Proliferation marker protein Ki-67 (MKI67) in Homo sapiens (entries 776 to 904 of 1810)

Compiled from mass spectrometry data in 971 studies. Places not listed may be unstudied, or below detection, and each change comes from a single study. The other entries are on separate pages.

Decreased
human induced pluripotent stem cells differentiated into keratinocytes in culture; day 17 of differentiation vs day 0: 6.3-fold (n=5)
human KOLF2.1J iPSCs differentiated into neurons in culture; day 7 of neuronal differentiation vs undifferentiated iPSCs: 3-fold (n=5)
human KOLF2.1J iPSCs differentiated into neurons in culture; day 10 of neuronal differentiation vs undifferentiated iPSCs: 2.4-fold (n=5)
human KOLF2.1J iPSCs differentiated into neurons in culture; day 14 of neuronal differentiation vs undifferentiated iPSCs: 2.3-fold (n=5)
human KOLF2.1J iPSCs differentiated into neurons in culture; day 21 of neuronal differentiation vs undifferentiated iPSCs: 2-fold (n=5)
human KOLF2.1J iPSCs differentiated into neurons in culture; day 28 of neuronal differentiation vs undifferentiated iPSCs: 2.1-fold (n=5)
human NGN3-inducible iPSC-derived neurons (NGN3m line) differentiated in culture; day 5 vs day 0 of doxycycline-induced NGN3 differentiation: 7.2-fold (n=3)
human NGN3-inducible iPSC-derived neurons (NGN3m line) differentiated in culture; day 5 vs day 3 of doxycycline-induced NGN3 differentiation: 7.8-fold (n=3)
human Ff-I01 iPSCs differentiated into hepatocyte-like cells in 2D culture; day 4 of differentiation vs day 0 iPSCs: 3.2-fold (n=2)
human Ff-I01 iPSCs differentiated into hepatocyte-like cells in 2D culture; day 11 of differentiation vs day 0 iPSCs: 2.4-fold (n=3)
human Ff-I01 iPSCs differentiated into hepatocyte-like cells in 2D culture; day 13 of differentiation vs day 0 iPSCs: 7.5-fold (n=3)
human Ff-I01 iPSCs differentiated into hepatocyte-like cells in 2D culture; day 17 of differentiation vs day 0 iPSCs: 8.6-fold (n=2)
human Ff-I01 iPSCs differentiated into hepatocyte-like cells in 2D culture; day 21 of differentiation vs day 0 iPSCs: 12-fold (n=3)
human jejunal enteroids derived from adult stem cells; apical-out suspension culture vs Matrigel culture, both in differentiation medium for 6 days: 22-fold (n=4)
human JeKo-1 mantle cell lymphoma cells with CRISPR activation; RNF19B activation vs non-targeting control, both after CTL019 CAR-T cells: 1.5-fold (n=3)
human Jurkat T cells; C646 (20 µM) vs DMSO: 2.2-fold (n=3)
human K029A melanoma cells; pitavastatin (24 h) vs DMSO, in BRAF-inhibitor resistant cells: 1.8-fold (n=3)
chronically BRAF-inhibitor adapted human K029A melanoma cells; pitavastatin (24 h) vs DMSO, in LacZ-expressing cells: 1.7-fold (n=3)
human K562 cells with SNORD127 gene inactivated; PMA vs untreated, in SNORD127-inactivated cells: 2.6-fold (n=3)
human K562 cells with SNORD98 gene inactivated; PMA vs untreated, in SNORD98-inactivated cells: 2.4-fold (n=4)
human K562 cells with SNORD91A gene inactivated; PMA vs untreated, in SNORD91A-inactivated cells: 2.7-fold (n=4)
NP-40-soluble proteins of human K562 cells; heat shock (0 h recovery) vs mock shock: 1.4-fold (n=3)
lysosomes isolated by Lyso-IP from human K562 CRISPRi cells (total lysosomal extract); MYLIP knockdown vs non-targeting control: 1.8-fold (n=3)
lysosomes isolated by Lyso-IP from human K562 CRISPRi cells (total lysosomal extract); ATP6V1E1 knockdown vs non-targeting control: 2.3-fold (n=3)
human K562 chronic myeloid leukemia cells and their imatinib-resistant derivative ImR; imatinib-resistant ImR vs parental K562, both drug-free: 1.5-fold (n=4)
human K562 chronic myeloid leukemia cells and their imatinib-resistant derivative ImR; imatinib vs untreated in K562: 1.4-fold (n=4)
human KASUMI-10 acute lymphoblastic leukemia cells; triciribine (24 h) vs DMSO (24 h): 1.4-fold (n=4)
human KGN granulosa tumor cells; 50 µM forskolin (24 h) vs ethanol solvent control: 2.5-fold (n=3)
primary human kidney proximal tubular epithelial cells (hTECs) expanded in culture; TGF-β for 48 h (samples labelled tgfb_1ug) vs untreated: 1.4-fold (n=3)
primary human kidney proximal tubular epithelial cells (hTECs) expanded in culture; TGF-β for 48 h (samples labelled tgfb_2ug) vs untreated: 1.3-fold (n=3)
immortalized human KM155C25 skeletal muscle satellite cells; differentiation day 1 (24 h) vs proliferating myoblasts (day -1): 2.2-fold (n=3)
immortalized human KM155C25 skeletal muscle satellite cells; differentiation day 2 (48 h) vs proliferating myoblasts (day -1): 4.4-fold (n=3)
immortalized human KM155C25 skeletal muscle satellite cells; differentiation day 3 (72 h) vs proliferating myoblasts (day -1): 4.9-fold (n=3)
immortalized human KM155C25 skeletal muscle satellite cells; differentiation day 4 (96 h) vs proliferating myoblasts (day -1): 4.9-fold (n=3)
human LNCaP prostate cancer cells vs human RWPE-1 benign prostate epithelial cells; LNCaP prostate cancer cells vs benign RWPE-1 cells, both in MEM: 3.6-fold (n=3)
human LNCaP cells grown in charcoal-stripped serum medium; 10 nM R1881 vs ethanol vehicle: 5.7-fold (n=3)
human LNCaP cells; compound T (48 h) vs DMSO: 3.4-fold (n=3)
human LUHMES cells differentiated towards neurons in culture; day 15 of differentiation vs day 0, wild type: 6.7-fold (n=3)
MM134 human lobular carcinoma cell xenograft tumours grown intraductally in mouse mammary glands; ovariectomy with vehicle vs intact mice with vehicle: 2.8-fold (n=5)
human MCF10A cells; TGF-β1 (10 days) vs untreated: 1.7-fold (n=2)
human MCF-7 breast cancer cells; FGF2 (24 h) vs control: 1.7-fold (n=3)
human MCF-7 breast cancer cells; FGF4 (24 h) vs control: 1.6-fold (n=3)
human MCF7 breast cancer cells; STARD7 shRNA knockdown vs control shRNA: 4.7-fold (n=3)
human MDA-MB-231 breast cancer cells; CD44 siRNA knockdown vs control: 1.6-fold (n=3)
human MDA-MB-231 breast cancer cells; palbociclib (7 days) vs DMSO, in serum-containing medium: 5.5-fold (n=2)
human MDA-MB-231 breast cancer cells; palbociclib (7 days) vs DMSO, serum-free medium for the last 24 h: 5.4-fold (n=3)
serum-free culture medium of human MDA-MB-231 breast cancer cells; palbociclib (7 days) vs DMSO: 1.8-fold (n=3)
human MDA-MB-231 breast cancer cells; 500 nM HSND80 (24 h) vs DMSO: 2.6-fold (n=4)
Mel-167 circulating melanoma tumor cell line with doxycycline-inducible CTTN shRNA; doxycycline-induced CTTN knockdown vs uninduced: 2.9-fold (n=3)
human mesenchymal stem cells during induced adipogenic differentiation; day 2 vs day 0 of adipogenic induction, no inhibitor: 3.7-fold (n=3)
human MHH-ES-1 Ewing sarcoma cells with doxycycline-inducible EWSR1-FLI1 shRNA; doxycycline-induced EWSR1-FLI1 knockdown vs untreated: 1.8-fold (n=3)
human MIA PaCa-2 pancreatic cancer cells; JPH203 vs untreated: 1.4-fold (n=3)
human MO3.13 oligodendroglial cell line; PMA vs untreated: 2.3-fold (n=3)
human MOLM-14 acute myeloid leukemia cells; 100 nM crenolanib vs DMSO control: 2.1-fold (n=3)
human MOLM-14 acute myeloid leukemia cells; crenolanib plus HPI-1 combination vs DMSO control: 2.7-fold (n=3)
human MP41 uveal melanoma cells expressing Cas9 with a doxycycline-inducible CDS2 sgRNA; doxycycline-induced CDS2 knockout vs DMSO vehicle: 1.3-fold (n=3)
human NB1 neuroblastoma cells; ALKAL2 with lorlatinib vs ALKAL2 alone, 24 h: 1.3-fold (n=2)
human NCI-H1944 lung adenocarcinoma cells; IFN-γ (48 h) vs no IFN-γ, both with PTP4A1 siRNA: 1.8-fold (n=3)
human NCI-H1975 lung carcinoma cells; TGF-beta (24 h) vs unstimulated: quantified only in H1975 unstimulated (n=3)
human NCI-H660 cells; compound T (48 h) vs DMSO: 2-fold (n=3)
human OCI-Ly18 diffuse large B cell lymphoma cells; DOT1L inhibitor plus EZH2 inhibitor vs DMSO: 1.6-fold (n=4)
human OMM2.5 uveal melanoma cells expressing Cas9 with a doxycycline-inducible CDS2 sgRNA; doxycycline-induced CDS2 knockout vs DMSO vehicle: 3.4-fold (n=3)
human high-grade serous ovarian cancer cells; BCL2 inhibitor (72 h) vs DMSO: 3.6-fold (n=3)
human high-grade serous ovarian cancer cells; MEK inhibitor (72 h) vs DMSO: 2.5-fold (n=3)
human PANC-1 pancreatic cancer cells; RMC-7977 (24 h) vs DMSO: 1.7-fold (n=3)
human PANC-1 pancreatic cancer cells; RMC-7977 (168 h) vs DMSO: 2.8-fold (n=3)
pancreatic cells differentiated in vitro from human embryonic stem cell line HUES8; day 59 duct-like organoids vs day 13 pancreatic progenitors: 2.2-fold (n=3)
human PaTu-8902 pancreatic cancer cells; 5 uM brequinar (7 days) vs DMSO: 1.7-fold (n=3)
human PC3 prostate cancer cells vs human RWPE-1 benign prostate epithelial cells; PC3 prostate cancer cells vs benign RWPE-1 cells, both in MEM: 1.7-fold (n=3)
human PC3 cells; compound T (48 h) vs DMSO: 2.2-fold (n=3)
primary proximal tubular epithelial cells cultured from human kidney; hypoxia (1% O2, 24 h) vs normoxia (20% O2, 24 h): 1.3-fold (n=3)
human ReNcell neural stem cells differentiated into neurons; day 3 vs day 0 of neuronal induction, 2D culture: 12-fold (n=2)
human ReNcell neural stem cells differentiated into neurons; day 8 vs day 0 of neuronal induction, 2D culture: 12-fold (n=2)
human ReNcell neural stem cells differentiated into neurons; day 18 vs day 0 of neuronal induction, 2D culture: 3.2-fold (n=2)
human ReNcell neural stem cells differentiated into neurons; day 3 vs day 0 of neuronal induction, 3D culture: 3.8-fold (n=2); this study has 2 more such comparisons
human RKO colorectal cancer cells; miR-195-5p mimic vs negative control mimic: 1.7-fold (n=3)
human RKO colorectal cancer cells; miR-497-5p mimic vs negative control mimic: 1.8-fold (n=3)
human SH-SY5Y neuroblastoma cells; retinoic acid (7 days) vs vehicle: 1.6-fold (n=3)
human SH-SY5Y neuroblastoma cells; FT671 vs DMSO, undifferentiated: 1.5-fold (n=3)
human SH-SY5Y neuroblastoma cells; differentiation for 10 days vs undifferentiated, wild type: 20-fold (n=3)
human SKBR3 cells; 10-fold excess cysteine vs complete medium (24 h): 2.1-fold (n=3)
human SK-HEP-1 hepatocellular carcinoma cells; 3D culture vs 2D culture: 1.9-fold (n=4)
human SK-N-BE2 neuroblastoma cells; VZV infection (22 h) vs uninfected: 1.9-fold (n=4)
human pluripotent stem cells differentiating into cerebral organoids; 8 days vs 0 min of differentiation: 1.5-fold (n=4)
patient-derived SU-DIPGXIII diffuse midline glioma cells; FB23-2 (8 µM, 24 h) vs DMSO: 2.6-fold (n=3)
human SW1222 colorectal cancer cells; hypoxia vs normoxia, both at pH 6.4: 2.1-fold (n=3)
human SW1222 colorectal cancer cells; acidic pH 6.4 vs pH 7.4, both in hypoxia: 1.8-fold (n=3)
human SW620 colorectal adenocarcinoma cells vs human SW480 colorectal adenocarcinoma cells; SW620 vs SW480 cells: 1.8-fold (n=3)
intact dorsal forebrain-enriched telencephalic organoids grown from human H9 embryonic stem cells; day 60 vs day 40: 1.5-fold (n=3)
intact dorsal forebrain-enriched telencephalic organoids grown from human H9 embryonic stem cells; day 90 vs day 60: 1.5-fold (n=3)
human THP-1 cells; Semliki Forest virus infection vs mock: 1.7-fold (n=4)
human wild-type THP-1 cells; PMA (24 h) vs untreated: 1.8-fold (n=4)
human CAPN2-knockout THP-1 cells; PMA (24 h) vs untreated, in CAPN2 knockout cells: 4.2-fold (n=4)
PMA-differentiated human THP-1 macrophages vs human THP-1 cells; PMA-differentiated M0 macrophages vs undifferentiated THP-1 monocytes: 2.6-fold (n=3)
human U2OS osteosarcoma cells; Nutlin-3a (24 h) vs DMSO, in parental cells: 2.6-fold (n=10)
human U2OS osteosarcoma cells; Nutlin-3a (24 h) vs DMSO, in RFX7 knock-out cells: 3.1-fold (n=10)
human UM-Chor1 chordoma cells expressing Cas9; TBXT-inhibiting DARPin D4 vs control DARPin E3_5, both with non-targeting sgRNA: 2.3-fold (n=3)
human UM-Chor1 chordoma cells expressing Cas9; TBXT-inhibiting DARPin D4 vs control DARPin E3_5, both with IGFBP3 knockout: 3.1-fold (n=3)
human VL-17A cells (HepG2 derivative overexpressing alcohol dehydrogenase and CYP2E1); 100 mM ethanol for 48 h vs untreated: 2.1-fold (n=5)
human WERI-RB1 retinoblastoma cells; etoposide-resistant WERI-ETOR vs parental WERI-RB1: 2.6-fold (n=5)
human WI-38 fibroblast cells; aging vs control: 4.2-fold

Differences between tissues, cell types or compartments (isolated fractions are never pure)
Homo sapiens A549 cells; late vs early endosomes, infected without amphotericin B: 2-fold higher (n=3)
Homo sapiens culture medium; CAF secretome vs colorectal cancer cell secretome: 1.4-fold lower (n=9)
Homo sapiens; cancer-associated fibroblasts vs cancer cell lines: 3.5-fold lower (n=3)
microdissected layers of human developing neocortex; cortical plate vs ventricular zone: 5-fold lower (n=4, technical repeats)
Homo sapiens cultured cells; nucleus vs cytoplasm in mock-infected cells: 200-fold higher (n=4)
Homo sapiens; fibroblasts vs iPSCs: 2.7-fold lower (n=3)
Homo sapiens; foreskin fibroblasts vs H9 embryonic stem cells: 2.2-fold lower (n=3)
Homo sapiens; foreskin fibroblasts vs HS980 embryonic stem cells: 2.1-fold lower (n=3)
Homo sapiens foreskin fibroblasts; nuclear vs cytoplasmic fraction, mock-infected: 11-fold higher (n=3)
Homo sapiens; HCT116 vs HCT15 cells, both with BSA vehicle: 2-fold higher (n=6)
Homo sapiens HEK293F cells; nuclear fraction vs cytoplasmic fraction: quantified only in nucleus input (n=4)
Homo sapiens; HepG2 cells vs PH5CH hepatocytes: 7.7-fold lower (n=3)
Homo sapiens; HUVECs vs iPSCs: 13-fold lower (n=3)
Homo sapiens; KURAMOCHI vs OVSAHO cells: 3.3-fold lower (n=6)
Homo sapiens; KURAMOCHI vs NIHOVCAR3 cells: 2.2-fold lower (n=6)
Homo sapiens; KURAMOCHI vs CAOV3 cells: 3.1-fold lower (n=6)
Homo sapiens; low-density vs normal-density neutrophils, both from G-CSF-treated donors: 14-fold higher (n=6)
Homo sapiens; MCF-7 vs HEK293 cells: 3.2-fold lower (n=3)
extracellular vesicles from human MDA-MB-231 breast cancer cells; MoVes vs small EVs: 2.9-fold lower (n=3)
human neural stem cells; nucleus vs whole cell input: 6.4-fold higher (n=4)
human neural stem cells; nucleus vs cytosol: 6.2-fold higher (n=4)
Homo sapiens; hSYN1::dTomato+ neurons vs SOX2::EGFP+ progenitors at day 40: 3-fold lower (n=3)
Homo sapiens; hSYN1::dTomato+ neurons vs SOX2::EGFP+ progenitors at day 60: 3.3-fold lower (n=3)
Homo sapiens; hSYN1::dTomato+ neurons vs SOX2::EGFP+ progenitors at day 90: 3.6-fold lower (n=3)
Homo sapiens; hSYN1::dTomato+ neurons vs SOX2::EGFP+ progenitors at day 120: 3.6-fold lower (n=3)
Homo sapiens; PC3 vs 22RV1 cells, both vehicle controls in full medium: 2.3-fold lower (n=2)
Homo sapiens; SCC-25 cells vs HSC-6 cells: 1.7-fold lower (n=3)

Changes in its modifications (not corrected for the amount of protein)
K1482 acetylation (P46013): human JJN3 multiple myeloma cells; KANSL2 knockout vs wild type: 1.3-fold higher (n=4)